## Protein changes in human NGN2-induced neurons between day 9 and day 15 of differentiation (1 to 221 of 443)

Human iPSC-derived excitatory neurons made by inducible NGN2 expression and cultured without glia were compared at day 15 and day 9 of differentiation. This window covers the onset of structural synapse formation in this culture system.

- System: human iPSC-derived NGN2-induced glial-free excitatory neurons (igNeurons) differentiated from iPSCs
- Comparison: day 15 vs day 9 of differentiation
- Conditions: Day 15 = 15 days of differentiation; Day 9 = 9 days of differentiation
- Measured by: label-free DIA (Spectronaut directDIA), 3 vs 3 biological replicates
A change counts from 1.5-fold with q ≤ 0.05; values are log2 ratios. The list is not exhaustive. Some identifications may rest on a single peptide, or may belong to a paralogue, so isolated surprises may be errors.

Of 3121 proteins tested, 256 were higher and 187 lower in “Day 15” than in “Day 9”.

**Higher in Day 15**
- NTM, Neurotrimin	+2.8, 3/3 agree, q=0.006
- LY6H, Lymphocyte antigen 6H	+2.5, 3/3 agree, q=0.003
- NCAM2, Neural cell adhesion molecule 2	+2.4, 3/3 agree, q=0.0005
- ATP2B4, Plasma membrane calcium-transporting ATPase 4	+2.3, 3/3 agree, q=0.002
- PCDHA6, Protocadherin alpha-6	+2.2, 3/3 agree, q=0.004
- CDH13, Cadherin-13	+2.1, 3/3 agree, q=0.004
- SFXN3, Sideroflexin-3	+1.9, 3/3 agree, q=0.002
- GABRA3, Gamma-aminobutyric acid receptor subunit alpha-3	+1.8, 3/3 agree, q=0.002
- PDE4B, 3',5'-cyclic-AMP phosphodiesterase 4B	+1.8, 3/3 agree, q=0.02
- ASTN1, Astrotactin-1	+1.7, 3/3 agree, q=0.004
- SPOCK3, Testican-3	+1.7, 3/3 agree, q=0.004
- SNPH, Syntaphilin	+1.7, 3/3 agree, q=0.01
- CAMK2D, Calcium/calmodulin-dependent protein kinase type II subunit delta	+1.6, 3/3 agree, q=0.001
- PRKCB, Protein kinase C beta type	+1.5, 3/3 agree, q=0.05
- SRGAP2, SLIT-ROBO Rho GTPase-activating protein 2	+1.5, 3/3 agree, q=0.006
- OGDHL, 2-oxoglutarate dehydrogenase-like, mitochondrial	+1.5, 3/3 agree, q=0.02
- TMEFF2, Tomoregulin-2	+1.5, 3/3 agree, q=0.03
- ABLIM2, Actin-binding LIM protein 2	+1.4, 3/3 agree, q=0.003
- DNM3, Dynamin-3	+1.4, 3/3 agree, q=0.001
- HPCAL4, Hippocalcin-like protein 4	+1.4, 3/3 agree, q=0.004
- EFNB2, Ephrin-B2	+1.4, 3/3 agree, q=0.03
- NEGR1, Neuronal growth regulator 1	+1.4, 3/3 agree, q=0.003
- PDLIM1, PDZ and LIM domain protein 1	+1.4, 3/3 agree, q=0.03
- EPB41L1, Band 4.1-like protein 1	+1.4, 3/3 agree, q=0.001
- SHC3, SHC-transforming protein 3	+1.4, 3/3 agree, q=0.006
- APBA1, Amyloid-beta A4 precursor protein-binding family A member 1	+1.4, 3/3 agree, q=0.003
- TENM4, Teneurin-4	+1.3, 3/3 agree, q=0.004
- DYNLT3, Dynein light chain Tctex-type 3	+1.3, 3/3 agree, q=0.03
- LGALSL, Galectin-related protein	+1.3, 3/3 agree, q=0.001
- GRIA4, Glutamate receptor 4	+1.3, 3/3 agree, q=0.003
- GABRB3, Gamma-aminobutyric acid receptor subunit beta-3	+1.2, 3/3 agree, q=0.002
- RAB33A, Ras-related protein Rab-33A	+1.2, 3/3 agree, q=0.002
- SYNE1, Nesprin-1	+1.2, 3/3 agree, q=0.01
- ENDOD1, Endonuclease domain-containing 1 protein	+1.2, 3/3 agree, q=0.01
- CNTNAP4, Contactin-associated protein-like 4	+1.2, 3/3 agree, q=0.03
- SYN2, Synapsin-2	+1.2, 3/3 agree, q=0.006
- GFOD1, Glucose-fructose oxidoreductase domain-containing protein 1	+1.2, 3/3 agree, q=0.01
- MPPED2, Metallophosphoesterase MPPED2	+1.2, 3/3 agree, q=0.01
- MAPT, Microtubule-associated protein tau	+1.2, 3/3 agree, q=0.001
- HSPA12A, Heat shock 70 kDa protein 12A	+1.2, 3/3 agree, q=0.02
- EPHA4, Ephrin type-A receptor 4	+1.2, 3/3 agree, q=0.03
- ZIC2, Zinc finger protein ZIC 2	+1.2, 3/3 agree, q=0.03
- STAT1, Signal transducer and activator of transcription 1-alpha/beta	+1.2, 3/3 agree, q=0.03
- ATP2B2, Plasma membrane calcium-transporting ATPase 2	+1.1, 3/3 agree, q=0.03
- DIP2C, Disco-interacting protein 2 homolog C	+1.1, 3/3 agree, q=0.01
- ABLIM1, Actin-binding LIM protein 1	+1.1, 3/3 agree, q=0.004
- MAP6, Microtubule-associated protein 6	+1.1, 3/3 agree, q=0.002
- PSD3, PH and SEC7 domain-containing protein 3	+1.1, 3/3 agree, q=0.03
- PLPPR3, Phospholipid phosphatase-related protein type 3	+1.1, 3/3 agree, q=0.001
- PAK3, Serine/threonine-protein kinase PAK 3	+1.1, 3/3 agree, q=0.001
- CDH10, Cadherin-10	+1.1, 3/3 agree, q=0.005
- EEF1A2, Elongation factor 1-alpha 2	+1.1, 3/3 agree, q=0.004
- PLPPR1, Phospholipid phosphatase-related protein type 1	+1.1, 3/3 agree, q=0.002
- PRKAR2B, cAMP-dependent protein kinase type II-beta regulatory subunit	+1.1, 3/3 agree, q=0.001
- PCDH9, Protocadherin-9	+1.1, 3/3 agree, q=0.01
- SYT17, Synaptotagmin-17	+1.0, 3/3 agree, q=0.03
- TMED8, Protein TMED8	+1.0, 3/3 agree, q=0.005
- SEPTIN5, Septin-5	+1.0, 3/3 agree, q=0.004
- GNB5, Guanine nucleotide-binding protein subunit beta-5	+1.0, 3/3 agree, q=0.008
- GRIA2, Glutamate receptor 2	+1.0, 3/3 agree, q=0.005
- CAMK2G, Calcium/calmodulin-dependent protein kinase type II subunit gamma	+1.0, 3/3 agree, q=0.008
- DNAJC5, DnaJ homolog subfamily C member 5	+1.0, 3/3 agree, q=0.01
- NRXN2, Neurexin-2	+1.0, 3/3 agree, q=0.003
- WDR37, WD repeat-containing protein 37	+1.0, 3/3 agree, q=0.002
- PLCB1, 1-phosphatidylinositol 4,5-bisphosphate phosphodiesterase beta-1	+1.0, 3/3 agree, q=0.005
- TBC1D10B, TBC1 domain family member 10B	+1.0, 3/3 agree, q=0.007
- CADM3, Cell adhesion molecule 3	+1.0, 3/3 agree, q=0.003
- DMXL2, DmX-like protein 2	+1.0, 3/3 agree, q=0.02
- SMPD3, Sphingomyelin phosphodiesterase 3	+1.0, 3/3 agree, q=0.003
- NRP1, Neuropilin-1	+1.0, 3/3 agree, q=0.004
- ARHGEF12, Rho guanine nucleotide exchange factor 12	+1.0, 3/3 agree, q=0.006
- C2CD4C, C2 calcium-dependent domain-containing protein 4C	+1.0, 3/3 agree, q=0.009
- SGIP1, SH3-containing GRB2-like protein 3-interacting protein 1	+0.9, 3/3 agree, q=0.006
- SYT2, Synaptotagmin-2	+0.9, 3/3 agree, q=0.04
- ALK, ALK tyrosine kinase receptor	+0.9, 3/3 agree, q=0.02
- CNTNAP5, Contactin-associated protein-like 5	+0.9, 3/3 agree, q=0.01
- VWA5A, von Willebrand factor A domain-containing protein 5A	+0.9, 3/3 agree, q=0.001
- SBF1, Myotubularin-related protein 5	+0.9, 3/3 agree, q=0.007
- CNTNAP2, Contactin-associated protein-like 2	+0.9, 3/3 agree, q=0.02
- GPM6A, Neuronal membrane glycoprotein M6-a	+0.9, 3/3 agree, q=0.004
- CNP, 2',3'-cyclic-nucleotide 3'-phosphodiesterase	+0.9, 3/3 agree, q=0.002
- GRAMD1A, Protein Aster-A	+0.9, 3/3 agree, q=0.02
- SLC25A12, Electrogenic aspartate/glutamate antiporter SLC25A12, mitochondrial	+0.9, 3/3 agree, q=0.003
- PRPH, Peripherin	+0.9, 3/3 agree, q=0.003
- HDGFL3, Hepatoma-derived growth factor-related protein 3	+0.9, 3/3 agree, q=0.04
- TRPV2, Transient receptor potential cation channel subfamily V member 2	+0.9, 3/3 agree, q=0.02
- CNNM2, Metal transporter CNNM2	+0.9, 3/3 agree, q=0.03
- CADM4, Cell adhesion molecule 4	+0.9, 3/3 agree, q=0.003
- PLCXD3, PI-PLC X domain-containing protein 3	+0.9, 3/3 agree, q=0.04
- TRIM46, Tripartite motif-containing protein 46	+0.9, 3/3 agree, q=0.004
- CHAT, Choline O-acetyltransferase	+0.9, 3/3 agree, q=0.02
- CRIP2, Cysteine-rich protein 2	+0.9, 3/3 agree, q=0.002
- GALC, Galactocerebrosidase	+0.9, 3/3 agree, q=0.005
- AMPH, Amphiphysin	+0.9, 3/3 agree, q=0.001
- XPR1, Solute carrier family 53 member 1	+0.9, 3/3 agree, q=0.005
- CADM2, Cell adhesion molecule 2	+0.9, 3/3 agree, q=0.01
- INA, Alpha-internexin	+0.9, 3/3 agree, q=0.003
- RAB3C, Ras-related protein Rab-3C	+0.9, 3/3 agree, q=0.001
- MAP7D1, MAP7 domain-containing protein 1	+0.9, 3/3 agree, q=0.01
- WASF3, Actin-binding protein WASF3	+0.9, 3/3 agree, q=0.003
- RAB3B, Ras-related protein Rab-3B	+0.9, 3/3 agree, q=0.004
- CAMK2B, Calcium/calmodulin-dependent protein kinase type II subunit beta	+0.9, 3/3 agree, q=0.005
- FUCA1, Tissue alpha-L-fucosidase	+0.9, 3/3 agree, q=0.002
- GNAQ, Guanine nucleotide-binding protein G(q) subunit alpha	+0.8, 3/3 agree, q=0.001
- EDIL3, EGF-like repeat and discoidin I-like domain-containing protein 3	+0.8, 3/3 agree, q=0.001
- SYN1, Synapsin-1	+0.8, 3/3 agree, q=0.001
- NEFH, Neurofilament heavy polypeptide	+0.8, 3/3 agree, q=0.03
- PPP3CC, Serine/threonine-protein phosphatase 2B catalytic subunit gamma isoform	+0.8, 3/3 agree, q=0.008
- LNPEP, Leucyl-cystinyl aminopeptidase	+0.8, 3/3 agree, q=0.003
- SCAMP5, Secretory carrier-associated membrane protein 5	+0.8, 3/3 agree, q=0.03
- KIRREL1, Kin of IRRE-like protein 1	+0.8, 3/3 agree, q=0.007

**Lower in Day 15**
- MCM5, DNA replication licensing factor MCM5	-4.1, 2/2 agree, q=0.05
- YAP1, Transcriptional coactivator YAP1	-4.1, 2/2 agree, q=0.04
- PPP1R17, Protein phosphatase 1 regulatory subunit 17	-3.8, 2/2 agree, q=0.03
- DPPA4, Developmental pluripotency-associated protein 4	-2.9, 2/2 agree, q=0.01
- SLC7A3, Cationic amino acid transporter 3	-2.9, 2/2 agree, q=0.005
- EIF1, Eukaryotic translation initiation factor 1	-2.3, 2/2 agree, q=0.03
- ANP32E, Acidic leucine-rich nuclear phosphoprotein 32 family member E	-1.9, 3/3 agree, q=0.007
- DSG2, Desmoglein-2	-1.9, 2/2 agree, q=0.003
- SERPINH1, Serpin H1	-1.8, 3/3 agree, q=0.002
- S100A11, Protein S100-A11	-1.8, 3/3 agree, q=0.002
- MCM2, DNA replication licensing factor MCM2	-1.7, 3/3 agree, q=0.003
- MCM3, DNA replication licensing factor MCM3	-1.7, 3/3 agree, q=0.004
- PUS7, Pseudouridylate synthase 7 homolog	-1.7, 2/2 agree, q=0.01
- SELENOH, Selenoprotein H	-1.7, 2/2 agree, q=0.008
- ATL3, Atlastin-3	-1.6, 3/3 agree, q=0.03
- UROD, Uroporphyrinogen decarboxylase	-1.6, 3/3 agree, q=0.005
- BTBD17, BTB/POZ domain-containing protein 17	-1.4, 3/3 agree, q=0.003
- PAF1, RNA polymerase II-associated factor 1 homolog	-1.4, 3/3 agree, q=0.04
- HMBS, Porphobilinogen deaminase	-1.3, 3/3 agree, q=0.03
- TMEM167A, Protein kish-A	-1.3, 3/3 agree, q=0.01
- FADS1, Acyl-CoA (8-3)-desaturase	-1.3, 3/3 agree, q=0.04
- EZR, Ezrin	-1.3, 3/3 agree, q=0.001
- MAN2A1, Alpha-mannosidase 2	-1.3, 3/3 agree, q=0.008
- TP53I11, Tumor protein p53-inducible protein 11	-1.2, 3/3 agree, q=0.001
- CNTN2, Contactin-2	-1.2, 3/3 agree, q=0.001
- POLR2H, DNA-directed RNA polymerases I, II, and III subunit RPABC3	-1.2, 3/3 agree, q=0.003
- DLL3, Delta-like protein 3	-1.2, 3/3 agree, q=0.003
- H3C1, Histone H3.1	-1.2, 3/3 agree, q=0.02
- MYO6, Unconventional myosin-VI	-1.2, 3/3 agree, q=0.005
- MYL6, Myosin light polypeptide 6	-1.1, 3/3 agree, q=0.05
- NHERF1, Na(+)/H(+) exchange regulatory cofactor NHE-RF1	-1.1, 3/3 agree, q=0.003
- PYCR1, Pyrroline-5-carboxylate reductase 1, mitochondrial	-1.1, 3/3 agree, q=0.003
- PTBP1, Polypyrimidine tract-binding protein 1	-1.1, 3/3 agree, q=0.002
- LPGAT1, Acyl-CoA:lysophosphatidylglycerol acyltransferase 1	-1.1, 3/3 agree, q=0.005
- PSPH, Phosphoserine phosphatase	-1.1, 3/3 agree, q=0.003
- SF3B5, Splicing factor 3B subunit 5	-1.1, 3/3 agree, q=0.02
- MDK, Midkine	-1.1, 3/3 agree, q=0.003
- BCAP31, B-cell receptor-associated protein 31	-1.1, 3/3 agree, q=0.01
- ASS1, Argininosuccinate synthase	-1.1, 3/3 agree, q=0.006
- ZMYND8, MYND-type zinc finger-containing chromatin reader ZMYND8	-1.1, 3/3 agree, q=0.009
- GLDC, Glycine dehydrogenase (decarboxylating), mitochondrial	-1.1, 3/3 agree, q=0.004
- RRM1, Ribonucleoside-diphosphate reductase large subunit	-1.0, 3/3 agree, q=0.01
- TMX1, Thioredoxin-related transmembrane protein 1	-1.0, 3/3 agree, q=0.002
- S100A10, Protein S100-A10	-1.0, 3/3 agree, q=0.007
- CAPG, Macrophage-capping protein	-1.0, 3/3 agree, q=0.009
- RCN1, Reticulocalbin-1	-1.0, 3/3 agree, q=0.001
- CRELD1, Protein disulfide isomerase CRELD1	-1.0, 3/3 agree, q=0.002
- FKBP10, Peptidyl-prolyl cis-trans isomerase FKBP10	-1.0, 3/3 agree, q=0.007
- RGS10, Regulator of G-protein signaling 10	-1.0, 3/3 agree, q=0.005
- GSTO1, Glutathione S-transferase omega-1	-1.0, 3/3 agree, q=0.007
- PCSK1, Neuroendocrine convertase 1	-1.0, 3/3 agree, q=0.03
- CSRP2, Cysteine and glycine-rich protein 2	-1.0, 3/3 agree, q=0.03
- DAD1, Dolichyl-diphosphooligosaccharide--protein glycosyltransferase subunit DAD1	-0.9, 3/3 agree, q=0.003
- RPL30, Large ribosomal subunit protein eL30	-0.9, 3/3 agree, q=0.003
- RRP12, RRP12-like protein	-0.9, 3/3 agree, q=0.005
- SH3GL1, Endophilin-A2	-0.9, 3/3 agree, q=0.03
- SRP14, Signal recognition particle 14 kDa protein	-0.9, 3/3 agree, q=0.001
- RCC2, Protein RCC2	-0.9, 3/3 agree, q=0.007
- PNP, Purine nucleoside phosphorylase	-0.9, 3/3 agree, q=0.02
- TSN, Translin	-0.9, 3/3 agree, q=0.03
- RBM3, RNA-binding protein 3	-0.9, 3/3 agree, q=0.01
- EIF4A1, Eukaryotic initiation factor 4A-I	-0.9, 3/3 agree, q=0.04
- ARL6IP1, ADP-ribosylation factor-like protein 6-interacting protein 1	-0.9, 3/3 agree, q=0.001
- CALU, Calumenin	-0.9, 3/3 agree, q=0.008
- MANF, Mesencephalic astrocyte-derived neurotrophic factor	-0.9, 3/3 agree, q=0.002
- LIMA1, LIM domain and actin-binding protein 1	-0.9, 3/3 agree, q=0.004
- WARS1, Tryptophan--tRNA ligase, cytoplasmic	-0.9, 3/3 agree, q=0.01
- TXNDC12, Thioredoxin domain-containing protein 12	-0.9, 3/3 agree, q=0.002
- PYCR2, Pyrroline-5-carboxylate reductase 2	-0.9, 3/3 agree, q=0.02
- LPP, Lipoma-preferred partner	-0.9, 3/3 agree, q=0.01
- GALNT16, Polypeptide N-acetylgalactosaminyltransferase 16	-0.9, 3/3 agree, q=0.006
- MRPL47, Large ribosomal subunit protein uL29m	-0.9, 3/3 agree, q=0.008
- PHGDH, D-3-phosphoglycerate dehydrogenase	-0.9, 3/3 agree, q=0.003
- SPCS2, Signal peptidase complex subunit 2	-0.9, 3/3 agree, q=0.01
- NCBP2, Nuclear cap-binding protein subunit 2	-0.8, 3/3 agree, q=0.03
- RPA3, Replication protein A 14 kDa subunit	-0.8, 3/3 agree, q=0.003
- CPVL, Probable serine carboxypeptidase CPVL	-0.8, 3/3 agree, q=0.004
- IGFBPL1, Insulin-like growth factor-binding protein-like 1	-0.8, 3/3 agree, q=0.01
- TRO, Trophinin	-0.8, 3/3 agree, q=0.05
- UBL5, Ubiquitin-like protein 5	-0.8, 3/3 agree, q=0.01
- WDR3, WD repeat-containing protein 3	-0.8, 3/3 agree, q=0.009
- EIF3E, Eukaryotic translation initiation factor 3 subunit E	-0.8, 3/3 agree, q=0.005
- DOLPP1, Dolichyldiphosphatase 1	-0.8, 3/3 agree, q=0.003
- TAGLN2, Transgelin-2	-0.8, 3/3 agree, q=0.04
- TCEA1, Transcription elongation factor A protein 1	-0.8, 3/3 agree, q=0.004
- ADSL, Adenylosuccinate lyase	-0.8, 3/3 agree, q=0.003
- APRT, Adenine phosphoribosyltransferase	-0.8, 3/3 agree, q=0.001
- ANXA6, Annexin A6	-0.8, 3/3 agree, q=0.004
- ERH, Enhancer of rudimentary homolog	-0.8, 3/3 agree, q=0.003
- HMGB2, High mobility group protein B2	-0.8, 3/3 agree, q=0.007
- PDCL3, Phosducin-like protein 3	-0.8, 3/3 agree, q=0.01
- BRK1, Protein BRICK1	-0.8, 3/3 agree, q=0.01
- NOC4L, Nucleolar complex protein 4 homolog	-0.8, 3/3 agree, q=0.04
- PSMD6, 26S proteasome non-ATPase regulatory subunit 6	-0.8, 3/3 agree, q=0.006
- RPLP1, Large ribosomal subunit protein P1	-0.8, 3/3 agree, q=0.009
- BAX, Apoptosis regulator BAX	-0.8, 3/3 agree, q=0.008
- C12orf57, Protein C10	-0.8, 3/3 agree, q=0.02
- SNU13, NHP2-like protein 1	-0.8, 3/3 agree, q=0.002
- TPM3, Tropomyosin alpha-3 chain	-0.8, 3/3 agree, q=0.02
- RPL32, Large ribosomal subunit protein eL32	-0.8, 3/3 agree, q=0.02
- FLNA, Filamin-A	-0.8, 3/3 agree, q=0.04
- COX5A, Cytochrome c oxidase subunit 5A, mitochondrial	-0.8, 3/3 agree, q=0.01
- FDFT1, Squalene synthase	-0.8, 3/3 agree, q=0.005
- NOP9, Nucleolar protein 9	-0.8, 3/3 agree, q=0.01
- VRK1, Serine/threonine-protein kinase VRK1	-0.7, 3/3 agree, q=0.04
- ATP5PF, ATP synthase peripheral stalk subunit F6, mitochondrial	-0.7, 3/3 agree, q=0.05
- ABCE1, ATP-binding cassette sub-family E member 1	-0.7, 3/3 agree, q=0.04
- MIX23, Protein MIX23	-0.7, 3/3 agree, q=0.004
- LAMC1, Laminin subunit gamma-1	-0.7, 3/3 agree, q=0.02
- H4C1, Histone H4	-0.7, 3/3 agree, q=0.007

Cell-adhesion molecules that guide neurite contacts rise, including neurotrimin, NCAM2, NEGR1, cadherin-13, protocadherins and teneurin-4, along with presynaptic proteins such as syntaphilin, APBA1, dynamin-3 and syntaxin-1B. Residual proliferation and stem-cell proteins such as MCM2, MCM3 and MCM5, DPPA4 and YAP1 keep declining. The three replicates per group are separate differentiations of a single iPSC line from one donor, not separate individuals.